## Anionic metabolites in fasting plasma of men with a cancer-free prostate biopsy (negative-mode LC-MS) [1-182 of 365]

Fasting EDTA plasma was drawn before biopsy from men referred for suspected prostate cancer, and this page covers those in whom no cancer was found. Untargeted reversed-phase LC-MS in negative ion mode detects acidic compounds. These include free fatty acids, organic acids, steroid sulfates, bile acids and sulfated or glucuronidated breakdown products of diet, gut microbes and foreign chemicals.

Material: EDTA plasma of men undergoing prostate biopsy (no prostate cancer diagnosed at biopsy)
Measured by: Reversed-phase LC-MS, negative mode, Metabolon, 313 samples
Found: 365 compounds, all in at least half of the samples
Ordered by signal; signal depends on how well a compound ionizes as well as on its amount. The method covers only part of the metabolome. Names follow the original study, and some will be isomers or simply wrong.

1. Oleic acid or Vaccenic acid
2. Palmitic acid
3. Linoleic acid
4. Stearic acid
5. Citric acid
6. Lactic acid
7. Palmitoleic acid
8. p-Cresol sulfate
9. Myristic acid
10. FA 18:3
11. Uric acid
12. Arachidonic acid
13. LPC 18:2
14. 4-Methyl-2-oxopentanoic acid
15. FA 17:0
16. CMPF | detected in 312 of 313
17. Pentadecanoic acid
18. Sulfate (tentative) | detected in 312 of 313
19. DHA
20. Valine
21. Phenol sulfate
22. 3-Methyl-2-oxopentanoic acid
23. 1,5-Anhydroglucitol
24. Hippuric acid
25. FA 20:1
26. Hydroxy-CMPF (tentative) | detected in 312 of 313
27. Catechol sulfate
28. FA 12:0
29. 2-Hydroxypalmitic acid
30. Histidine
31. FA 20:3
32. FA 20:2
33. Androstenediol disulfate
34. FA 22:5
35. Indoxyl sulfate
36. DHEA sulfate
37. FA 17:1
38. CMPF (tentative)
39. FA 14:1
40. Aconitic acid | detected in 312 of 313
41. FA 20:0
42. LPC 16:0 (tentative)
43. 3-Methyl-2-oxobutanoic acid
44. FA 22:4 | detected in 312 of 313
45. Glycochenodeoxycholic acid | detected in 312 of 313
46. Pyroglutamic acid
47. EPA
48. 4-Methylcatechol sulfate
49. FA 10:0
50. Uridine
51. Malic acid | detected in 312 of 313
52. Oxalic acid | detected in 310 of 313
53. 2-Hydroxystearic acid
54. FA 19:1
55. Androsterone sulfate
56. 2,6-Dihydroxybenzoic acid
57. Indolelactic acid
58. 3-Hydroxyoleic acid (tentative) | detected in 283 of 313
59. 3-(4-Hydroxyphenyl)lactic acid
60. 3-Hydroxypyridine sulfate | detected in 312 of 313
61. Pantothenic acid
62. 2-Hydroxyisovaleric acid
63. N1-Methyl-2-pyridone-5-carboxamide
64. Octadecenedioic acid
65. 4-Pyridoxic acid
66. 4-Vinylphenol sulfate
67. Theophylline | detected in 300 of 313
68. FA 16:2
69. 4-Hydroxychlorothalonil
70. N-Acetylaspartic acid | detected in 312 of 313
71. FA 14:2 (tentative)
72. Glycerol | detected in 312 of 313
73. Perfluorooctanesulfonic acid | detected in 312 of 313
74. FA 8:0 | detected in 312 of 313
75. FA 10:1 (tentative)
76. Behenic acid (tentative) | detected in 263 of 313
77. Thymol sulfate | detected in 308 of 313
78. Epiandrosterone sulfate
79. 3-Methylhistidine | detected in 312 of 313
80. Phytanic acid
81. 3-Methylcatechol sulfate | detected in 312 of 313
82. FA 11:1
83. Pseudouridine
84. FA 12:1 (tentative) | detected in 312 of 313
85. Nonadecanoic acid
86. Guaiacol sulfate
87. 1,2,3-Benzenetriol sulfate | detected in 290 of 313
88. N-Acetylthreonine | detected in 312 of 313
89. Glycocholenic acid sulfate (tentative)
90. FA 22:1
91. Glycolithocholic acid sulfate (tentative)
92. 5alpha-Androstane-3beta,17beta-diol disulfate | detected in 311 of 313
93. LPI 20:4 (tentative)
94. 7alpha-Hydroxy-3-oxo-4-cholestenoic acid
95. MG 18:1
96. Pregnenediol sulfate (tentative)
97. 2-Hydroxyphytanic acid (tentative)
98. 4-Ethylcatechol sulfate | detected in 292 of 313
99. MG 18:2
100. FA 12:1 | detected in 307 of 313
101. 3beta,7alpha-Dihydroxy-5-cholestenoic acid
102. Pregnenetriol disulfate (tentative)
103. 3-Hydroxytetradecanoic acid | detected in 309 of 313
104. 3-Methoxycatechol sulfate | detected in 310 of 313
105. FA 12:2 (tentative)
106. Glycocholic acid
107. Indoleacetic acid
108. 13-HODE or 9-HODE | detected in 312 of 313
109. Stearidonic acid | detected in 311 of 313
110. LPE 18:0 (tentative) | detected in 310 of 313
111. N-Formylmethionine
112. Methyl 4-hydroxybenzoate sulfate | detected in 312 of 313
113. 3-Methylxanthine | detected in 300 of 313
114. 4-Allylphenol sulfate
115. FA 6:0
116. 3-Hydroxyisovaleric acid
117. FA 19:0
118. Pregnenetriol sulfate (tentative)
119. LPI 18:0
120. 4-Ethylphenyl sulfate
121. Indolepropionic acid | detected in 310 of 313
122. 2-Hydroxydecanoic acid
123. 5,6-Dihydrouridine
124. 2,3-Dihydroxy-5-methylthio-4-pentenoic acid (tentative)
125. LPI 18:2 (tentative)
126. 3beta-Hydroxy-5-cholestenoic acid
127. Androstenediol monosulfate
128. Taurolithocholic acid 3-sulfate | detected in 309 of 313
129. Tridecenedioic acid (tentative)
130. 1,7-Dimethyluric acid | detected in 293 of 313
131. Octadecadienedioic acid (tentative) | detected in 311 of 313
132. 3-Hydroxyhippuric acid | detected in 309 of 313
133. Paraxanthine | detected in 287 of 313
134. Taurocholenate sulfate (tentative)
135. 16-Hydroxypalmitic acid
136. 3-Hydroxydodecanoic acid | detected in 300 of 313
137. 2-Hydroxynervonic acid (tentative)
138. Eicosanedioic acid
139. 4-Hydroxyhippuric acid
140. cis-3,4-Methyleneheptanoic acid | detected in 312 of 313
141. Isovaleric acid | detected in 312 of 313
142. Tartaric acid | detected in 278 of 313
143. 4-Hydroxyphenylpyruvic acid
144. 16alpha-Hydroxy DHEA 3-sulfate | detected in 312 of 313
145. 2-Aminophenol sulfate
146. Glycodeoxycholic acid 3-sulfate | detected in 306 of 313
147. 3-Hydroxy-2-ethylpropionic acid
148. 2-Oxooctanoic acid
149. 3-Hydroxydecanoic acid
150. Octadecanedioic acid | detected in 312 of 313
151. 3beta,7beta-Dihydroxy-5-cholestenoic acid
152. Glycoursodeoxycholic acid
153. N-Acetylmethionine | detected in 312 of 313
154. FA 20:1;DC (tentative) | detected in 311 of 313
155. Taurochenodeoxycholic acid | detected in 310 of 313
156. Phenyllactic acid
157. 4-Allylcatechol sulfate | detected in 311 of 313
158. Ethyl beta-glucopyranoside | detected in 307 of 313
159. 2-Methylcitric acid or Homocitric acid | detected in 286 of 313
160. Glycochenodeoxycholic acid 3-sulfate
161. N-delta-Acetylornithine
162. FA 22:2
163. Benzoic acid | detected in 311 of 313
164. LPI 18:1 | detected in 299 of 313
165. 3-Hydroxyoctanoic acid
166. Tartronic acid | detected in 207 of 313
167. 9-Hydroxystearic acid | detected in 257 of 313
168. 5-Methyluridine
169. Hexadecanedioic acid
170. Kynurenic acid
171. Tyrosine O-sulfate
172. 5-Hydroxy-2-methylpyridine sulfate | detected in 246 of 313
173. Butyric acid or Isobutyric acid | detected in 312 of 313
174. 6-Hydroxyindole sulfate | detected in 312 of 313
175. Salicyluric acid
176. Taurodeoxycholic acid | detected in 243 of 313
177. 4-Vinylguaiacol sulfate | detected in 240 of 313
178. Glycochenodeoxycholic acid glucuronide
179. Tetradecanedioic acid
180. Pregnenolone sulfate | detected in 311 of 313
181. Cortisol
182. N-Acetyl-2-aminooctanoic acid (tentative)

Free fatty acids dominate, with oleic, palmitic, linoleic and stearic acids at the top. Gut-microbial products such as p-cresol sulfate, phenol sulfate and indoxyl sulfate are prominent, as is CMPF, a furan fatty acid metabolite linked to fish intake. Environmental and dietary exposures are also detected, including a chlorothalonil fungicide metabolite and perfluorooctanesulfonic acid.